Vitis vinifera VIT_11s0016g01070 (Thiol protease aleurain-like)

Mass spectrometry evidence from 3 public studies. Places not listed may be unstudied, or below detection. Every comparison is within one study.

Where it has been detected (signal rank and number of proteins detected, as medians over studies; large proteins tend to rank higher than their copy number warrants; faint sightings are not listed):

• leaf petiole (Vitis vinifera with Grapevine red blotch virus)	rank 47 of 4000 (1 study)
• leaf petiole	rank 61 of 3900 (1 study)
• leaf (Vitis vinifera with Grapevine red blotch virus)	rank 690 of 3000 (1 study)
• leaf	rank 780 of 2900 (1 study)
• berry skin	rank 480 of 1000 (1 study)
• berry skin (Vitis vinifera with Vitis labrusca)	rank 460 of 820 (1 study)
• young leaf	rank 790 of 2400 (1 study)
• berry mesocarp	rank 630 of 1400 (1 study)
• berry skin (Vitis vinifera with Vitis berlandieri with Vitis riparia)	rank 550 of 1000 (1 study)
• young leaf (Vitis vinifera with Grapevine red blotch virus)	rank 970 of 2400 (1 study)

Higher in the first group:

• veraison vs pre-veraison, in berry mesocarp of Niagara Rosada grapevine: 2.8× (n=3)
• post-veraison vs pre-veraison, in berry mesocarp of Niagara Rosada grapevine: 3.5× (n=3)